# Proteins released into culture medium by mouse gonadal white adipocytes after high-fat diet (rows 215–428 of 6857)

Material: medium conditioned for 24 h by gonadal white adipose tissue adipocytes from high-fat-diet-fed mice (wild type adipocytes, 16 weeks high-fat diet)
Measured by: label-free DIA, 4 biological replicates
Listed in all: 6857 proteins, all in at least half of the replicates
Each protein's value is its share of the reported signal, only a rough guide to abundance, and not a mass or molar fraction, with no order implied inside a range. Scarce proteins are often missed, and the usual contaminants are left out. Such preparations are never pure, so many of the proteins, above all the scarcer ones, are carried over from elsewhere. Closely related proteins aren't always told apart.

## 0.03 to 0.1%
ATP-binding cassette sub-family B member 6 (Abcb6): usual location: cell membrane and mitochondrion; 1-acylglycerol-3-phosphate O-acyltransferase ABHD5 (Abhd5): usual location: cytoplasm and lipid droplet; Costars family protein ABRACL (Abracl); 3-ketoacyl-CoA thiolase, mitochondrial (Acaa2): usual location: mitochondrion; Complex I assembly factor ACAD9, mitochondrial (Acad9): usual location: mitochondrion; Medium-chain specific acyl-CoA dehydrogenase, mitochondrial (Acadm): usual location: mitochondrion; Aconitate hydratase, mitochondrial (Aco2): usual location: mitochondrion; Peroxisomal acyl-coenzyme A oxidase 1 (Acox1): usual location: peroxisome; Actin-related protein 2 (Actr2): usual location: cytoplasm and cytoskeleton; Adenylosuccinate synthetase isozyme 2 (Adss2): usual location: cytoplasm and mitochondrion; Apoptosis-inducing factor 1, mitochondrial (Aifm1): usual location: mitochondrion and cytoplasm; Aldose reductase-related protein 2 (Akr1b8): usual location: cytoplasm; Cytosolic 10-formyltetrahydrofolate dehydrogenase (Aldh1l1): usual location: cytoplasm and cytosol; Aldehyde dehydrogenase, mitochondrial (Aldh2): usual location: mitochondrion; Acidic leucine-rich nuclear phosphoprotein 32 family member A (Anp32a): usual location: nucleus and cytoplasm; AP-1 complex subunit beta-1 (Ap1b1): usual location: cytoplasmic vesicle and clathrin-coated vesicle membrane; Adipocyte plasma membrane-associated protein (Apmap): usual location: membrane; Apolipoprotein E (Apoe): usual location: secreted and extracellular space; Rho GTPase-activating protein 1 (Arhgap1): usual location: cytoplasm; Rho GDP-dissociation inhibitor 2 (Arhgdib): usual location: cytoplasm and cytosol; Actin-related protein 2/3 complex subunit 3 (Arpc3): usual location: cytoplasm and cytoskeleton.
Actin-related protein 2/3 complex subunit 4 (Arpc4): usual location: cytoplasm and cytoskeleton; Actin-related protein 2/3 complex subunit 5 (Arpc5): usual location: cytoplasm and cytoskeleton; Copper transport protein ATOX1 (Atox1); ATP synthase F(1) complex subunit delta, mitochondrial (Atp5f1d): usual location: mitochondrion; ATP synthase F(0) complex subunit g, mitochondrial (Atp5mg): usual location: mitochondrion; ATP synthase peripheral stalk subunit d, mitochondrial (Atp5pd): usual location: mitochondrion; ATP synthase peripheral stalk subunit F6, mitochondrial (Atp5pf): usual location: mitochondrion; Barrier-to-autointegration factor (Banf1): usual location: nucleus and chromosome; B-cell receptor-associated protein 31 (Bcap31): usual location: endoplasmic reticulum; Biliverdin reductase A (Blvra): usual location: cytoplasm and cytosol; Complement C3 (C3): usual location: secreted and cell surface; Carbonic anhydrase 2 (Ca2): usual location: cytoplasm and cell membrane; Calnexin (Canx): usual location: endoplasmic reticulum and mitochondrion; Calpain-2 catalytic subunit (Capn2): usual location: cytoplasm and cell membrane; Calpain small subunit 1 (Capns1): usual location: cytoplasm and cell membrane; F-actin-capping protein subunit alpha-1 (Capza1): usual location: cytoplasm and cytoskeleton; F-actin-capping protein subunit beta (Capzb): usual location: cytoplasm and cytoskeleton; Caveolin-2 (Cav2): usual location: nucleus and cytoplasm; CD44 antigen (Cd44): usual location: cell membrane and cell projection; Macrosialin (Cd68): usual location: endosome membrane and lysosome; Cell division control protein 42 homolog (Cdc42): usual location: cell membrane and midbody.
Carboxylesterase 1F (Ces1f): usual location: lipid droplet and cytoplasm; Clathrin light chain A (Clta): usual location: cytoplasmic vesicle membrane and membrane; UMP-CMP kinase (Cmpk1): usual location: nucleus and cytoplasm; Collagen alpha-1(IV) chain (Col4a1): usual location: secreted and extracellular space; Collagen alpha-5(VI) chain (Col6a5): usual location: secreted and extracellular space; Coronin-1A (Coro1a): usual location: cytoplasm and cytoskeleton; Ceruloplasmin (Cp): usual location: secreted; Cysteine-rich protein 1 (Crip1); Cystatin-C (Cst3): usual location: secreted; C-X-C motif chemokine 5 (Cxcl5): usual location: secreted; NADH-cytochrome b5 reductase 3 (Cyb5r3): usual location: endoplasmic reticulum and mitochondrion; D-dopachrome decarboxylase (Ddt): usual location: cytoplasm; 2,4-dienoyl-CoA reductase [(3E)-enoyl-CoA-producing], mitochondrial (Decr1): usual location: mitochondrion; Deoxyguanosine kinase, mitochondrial (Dguok): usual location: mitochondrion and cytoplasm; Trans-1,2-dihydrobenzene-1,2-diol dehydrogenase (Dhdh); Dehydrogenase/reductase SDR family member 7B (Dhrs7b): usual location: endoplasmic reticulum; Dihydrolipoyl dehydrogenase, mitochondrial (Dld): usual location: mitochondrion and nucleus; Dihydrolipoyllysine-residue succinyltransferase component of 2-oxoglutarate dehydrogenase complex, mitochondrial (Dlst): usual location: mitochondrion and nucleus; Dynein, axonemal, heavy chain 7B (Dnah7b); Dermatopontin (Dpt): usual location: secreted and extracellular space; Dihydropyrimidinase-related protein 2 (Dpysl2): usual location: cytoplasm and cytosol.
Dynein light chain 2, cytoplasmic (Dynll2): usual location: cytoplasm and cytoskeleton; Delta(3,5)-Delta(2,4)-dienoyl-CoA isomerase, mitochondrial (Ech1): usual location: mitochondrion and peroxisome; Elongation factor 1-gamma (Eef1g); EF-hand domain-containing protein D2 (Efhd2): usual location: membrane raft; EH domain-containing protein 1 (Ehd1): usual location: recycling endosome membrane and early endosome membrane; Eukaryotic initiation factor 4A-I (Eif4a1): usual location: cytoplasm and perinuclear region; Band 4.1-like protein 2 (Epb41l2): usual location: cytoplasm and cytoskeleton; Epoxide hydrolase 1 (Ephx1): usual location: microsome membrane and endoplasmic reticulum; Bifunctional epoxide hydrolase 2 (Ephx2): usual location: cytoplasm and peroxisome; S-formylglutathione hydrolase (Esd): usual location: cytoplasm and cytoplasmic vesicle; Extended synaptotagmin-1 (Esyt1): usual location: endoplasmic reticulum and cell membrane; Electron transfer flavoprotein subunit alpha, mitochondrial (Etfa): usual location: mitochondrion; Electron transfer flavoprotein subunit beta (Etfb): usual location: mitochondrion; RNA-binding protein EWS (Ewsr1): usual location: nucleus and cytoplasm; Fumarylacetoacetase (Fah); Ferredoxin-2, mitochondrial (Fdx2): usual location: mitochondrion; Fermitin family homolog 2 (Fermt2): usual location: cytoplasm and cell cortex; Fumarate hydratase, mitochondrial (Fh): usual location: mitochondrion and cytoplasm; Fibronectin (Fn1): usual location: secreted and extracellular space; Glucose-6-phosphate 1-dehydrogenase X (G6pdx): usual location: cytoplasm and cytosol; Lactoylglutathione lyase (Glo1).
Glutamate dehydrogenase 1, mitochondrial (Glud1): usual location: mitochondrion and endoplasmic reticulum; Glutamine synthetase (Glul): usual location: cytoplasm and cytosol; Ganglioside GM2 activator (Gm2a): usual location: lysosome; Guanine nucleotide-binding protein G(I)/G(S)/G(T) subunit beta-1 (Gnb1); Alanine aminotransferase 1 (Gpt): usual location: cytoplasm; Glutathione peroxidase 1 (Gpx1): usual location: cytoplasm and mitochondrion; Glutathione S-transferase Mu 2 (Gstm2): usual location: cytoplasm; Beta-glucuronidase (Gusb): usual location: lysosome and endoplasmic reticulum; Histone H1.4 (H1-4): usual location: nucleus and chromosome; Histone H1.5 (H1-5): usual location: nucleus and chromosome; H-2 class I histocompatibility antigen, D-B alpha chain (H2-D1): usual location: membrane; Trifunctional enzyme subunit beta, mitochondrial (Hadhb): usual location: mitochondrion and endoplasmic reticulum; Adenosine 5'-monophosphoramidase HINT1 (Hint1): usual location: cytoplasm and nucleus; High mobility group protein HMG-I/HMG-Y (Hmga1): usual location: nucleus and chromosome; Heterogeneous nuclear ribonucleoprotein A/B (Hnrnpab): usual location: nucleus and cytoplasm; Heterogeneous nuclear ribonucleoprotein F (Hnrnpf): usual location: nucleus and nucleoplasm; Heterogeneous nuclear ribonucleoprotein K (Hnrnpk): usual location: cytoplasm and nucleus; Hypoxanthine-guanine phosphoribosyltransferase (Hprt1): usual location: cytoplasm; Very-long-chain 3-oxoacyl-CoA reductase (Hsd17b12): usual location: endoplasmic reticulum; Peroxisomal multifunctional enzyme type 2 (Hsd17b4): usual location: peroxisome; Hydroxysteroid dehydrogenase-like protein 2 (Hsdl2): usual location: peroxisome and mitochondrion.
Endoplasmin (Hsp90b1): usual location: endoplasmic reticulum and sarcoplasmic reticulum lumen; 60 kDa heat shock protein, mitochondrial (Hspd1): usual location: mitochondrion; 10 kDa heat shock protein, mitochondrial (Hspe1): usual location: mitochondrion; Basement membrane-specific heparan sulfate proteoglycan core protein (Hspg2): usual location: secreted and extracellular space; E3 ubiquitin-protein ligase HUWE1 (Huwe1): usual location: cytoplasm and nucleus; Non-homologous end joining factor IFFO1 (Iffo1): usual location: nucleus and nucleoplasm; Gamma-interferon-inducible lysosomal thiol reductase (Ifi30): usual location: secreted and lysosome; Interleukin-1 receptor antagonist protein (Il1rn): usual location: secreted and cytoplasm; Lysosome-associated membrane glycoprotein 1 (Lamp1): usual location: lysosome and endosome membrane; Lysosome-associated membrane glycoprotein 2 (Lamp2): usual location: lysosome and endosome membrane; LIM and SH3 domain protein 1 (Lasp1): usual location: cytoplasm and cell cortex; Galectin-3-binding protein (Lgals3bp): usual location: secreted and extracellular space; Leucine-rich HEV glycoprotein (Lrg1); Leukotriene A-4 hydrolase (Lta4h): usual location: cytoplasm; Core histone macro-H2A.1 (Macroh2a1): usual location: nucleus and chromosome; Myristoylated alanine-rich C-kinase substrate (Marcks): usual location: cell membrane and cytoplasm; Cytochrome c oxidase subunit 2 (Mtco2): usual location: mitochondrion; Myosin regulatory light chain 12B (Myl12b); Unconventional myosin-Ic (Myo1c): usual location: cytoplasm and nucleus; Nascent polypeptide-associated complex subunit alpha, muscle-specific form (Naca): usual location: cytoplasm and nucleus; Nucleolin (Ncl): usual location: nucleus and nucleolus.
Acyl carrier protein, mitochondrial (Ndufab1): usual location: mitochondrion; Ubiquitin-like protein NEDD8 (Nedd8): usual location: nucleus; Nidogen-2 (Nid2): usual location: secreted and extracellular space; Nucleophosmin (Npm1): usual location: nucleus and nucleolus; Succinyl-CoA:3-ketoacid coenzyme A transferase 1, mitochondrial (Oxct1): usual location: mitochondrion; Pdia6; Pyridoxal kinase (Pdxk): usual location: cytoplasm and cytosol; Xaa-Pro dipeptidase (Pepd); 6-phosphogluconolactonase (Pgls): usual location: cytoplasm; Phosphoglucomutase-1 (Pgm1): usual location: cytoplasm; Phosphoglucomutase-like protein 5 (Pgm5): usual location: cell junction and adherens junction; Plastin-3 (Pls3): usual location: cytoplasm; Purine nucleoside phosphorylase (Pnp): usual location: cytoplasm; Serum paraoxonase/lactonase 3 (Pon3): usual location: secreted and extracellular space; Peptidyl-prolyl cis-trans isomerase B (Ppib): usual location: endoplasmic reticulum and melanosome; Peroxiredoxin-5, mitochondrial (Prdx5): usual location: mitochondrion and cytoplasm; Ribose-phosphate pyrophosphokinase 1 (Prps1); Peroxiredoxin-like 2A (Prxl2a): usual location: cytoplasm and secreted; Phosphoserine aminotransferase (Psat1); Proteasome subunit alpha type-2 (Psma2): usual location: cytoplasm and nucleus; Proteasome subunit alpha type-3 (Psma3): usual location: cytoplasm and nucleus.
Proteasome subunit alpha type-4 (Psma4): usual location: cytoplasm and nucleus; Proteasome subunit alpha type-5 (Psma5): usual location: cytoplasm and nucleus; Proteasome subunit alpha type-6 (Psma6): usual location: cytoplasm and nucleus; Proteasome subunit beta type-1 (Psmb1): usual location: cytoplasm and nucleus; Proteasome subunit beta type-6 (Psmb6): usual location: cytoplasm and nucleus; Proteasome subunit beta type-7 (Psmb7): usual location: cytoplasm and nucleus; Proteasome activator complex subunit 1 (Psme1); Polypyrimidine tract-binding protein 1 (Ptbp1): usual location: nucleus; Prostaglandin reductase 1 (Ptgr1): usual location: cytoplasm; Prothymosin alpha (Ptma): usual location: nucleus; Parathymosin (Ptms); Serine/threonine-protein phosphatase 2A activator (Ptpa): usual location: cytoplasm and nucleus; Ras-related C3 botulinum toxin substrate 1 (Rac1): usual location: cell membrane and melanosome; UV excision repair protein RAD23 homolog B (Rad23b): usual location: nucleus and cytoplasm; GTP-binding nuclear protein Ran (Ran): usual location: nucleus and cytoplasm; Ras-related protein Rap-1b (Rap1b): usual location: cell membrane and cytoplasm; Ribonuclease inhibitor (Rnh1): usual location: cytoplasm and nucleus; Large ribosomal subunit protein uL1 (Rpl10a): usual location: cytoplasm; Large ribosomal subunit protein uL22 (Rpl17): usual location: cytoplasm; Large ribosomal subunit protein uL15 (Rpl27a): usual location: cytoplasm; Large ribosomal subunit protein uL4 (Rpl4): usual location: cytoplasm.
Large ribosomal subunit protein uL18 (Rpl5): usual location: cytoplasm and nucleus; Large ribosomal subunit protein uL10 (Rplp0): usual location: nucleus and cytoplasm; Small ribosomal subunit protein uS11 (Rps14): usual location: cytoplasm and nucleus; Small ribosomal subunit protein eS8 (Rps8): usual location: cytoplasm and membrane; Ras suppressor protein 1 (Rsu1); Protein S100-A13 (S100a13): usual location: cytoplasm and secreted; Deoxynucleoside triphosphate triphosphohydrolase SAMHD1 (Samhd1): usual location: nucleus and chromosome; Methanethiol oxidase (Selenbp1): usual location: nucleus and cytoplasm; SUMO/sentrin specific peptidase 6 (Senp6); O-phosphoseryl-tRNA(Sec) selenium transferase (Sepsecs): usual location: cytoplasm; Serpin B6 (Serpinb6): usual location: cytoplasm; Leukocyte elastase inhibitor (Serpinb9); Serpin H1 (Serpinh1): usual location: endoplasmic reticulum; S-phase kinase-associated protein 1 (Skp1); Solute carrier family 25 member 3 (Slc25a3): usual location: mitochondrion; Long-chain fatty acid transport protein 1 (Slc27a1): usual location: cell membrane and mitochondrion; STE20-like kinase (Slk); Small nuclear ribonucleoprotein E (Snrpe): usual location: cytoplasm and cytosol; Small nuclear ribonucleoprotein G (Snrpg): usual location: cytoplasm and cytosol; Superoxide dismutase [Mn], mitochondrial (Sod2): usual location: mitochondrion; Sorbin and SH3 domain-containing protein 1 (Sorbs1): usual location: cell junction and adherens junction.
Hsc70-interacting protein (St13): usual location: cytoplasm; Syntaxin-12 (Stx12): usual location: endosome membrane and Golgi; Small ubiquitin-related modifier 2 (Sumo2): usual location: nucleus and pml body; Heterogeneous nuclear ribonucleoprotein Q (Syncrip): usual location: nucleus and nucleoplasm; Talin-2 (Tln2): usual location: cytoplasm and cell junction; Transmembrane emp24 domain-containing protein 9 (Tmed9): usual location: endoplasmic reticulum and Golgi; Protein disulfide-isomerase TMX3 (Tmx3): usual location: endoplasmic reticulum; Tumor necrosis factor alpha-induced protein 8-like protein 3 (Tnfaip8l3): usual location: cytoplasm and cell membrane; Tropomyosin alpha-1 chain (Tpm1): usual location: cytoplasm and cytoskeleton; Tropomyosin alpha-4 chain (Tpm4): usual location: cytoplasm and cytoskeleton; Tetratricopeptide repeat protein 38 (Ttc38); Tubulin alpha-1A chain (Tuba1a): usual location: cytoplasm and cytoskeleton; Tubulin beta-6 chain (Tubb6): usual location: cytoplasm and cytoskeleton; Twinfilin-1 (Twf1): usual location: cytoplasm and cytoskeleton; Thioredoxin reductase 1, cytoplasmic (Txnrd1): usual location: cytoplasm; Ubiquitin-like modifier-activating enzyme 1 (Uba1): usual location: cytoplasm and mitochondrion; Ubiquitin-conjugating enzyme E2 L3 (Ube2l3): usual location: nucleus and cytoplasm; Ubiquitin-conjugating enzyme E2 variant 2 (Ube2v2); Ubiquitin-fold modifier 1 (Ufm1): usual location: nucleus and cytoplasm; UDP-glucose 6-dehydrogenase (Ugdh); Vesicle-associated membrane protein-associated protein A (Vapa): usual location: endoplasmic reticulum and cell membrane.
Non-selective voltage-gated ion channel VDAC1 (Vdac1): usual location: mitochondrion and cell membrane; Wolframin (Wfs1): usual location: endoplasmic reticulum and cytoplasmic vesicle; Protein WWC2 (Wwc2): usual location: cytoplasm and cytosol; Y-box-binding protein 1 (Ybx1): usual location: cytoplasm and nucleus.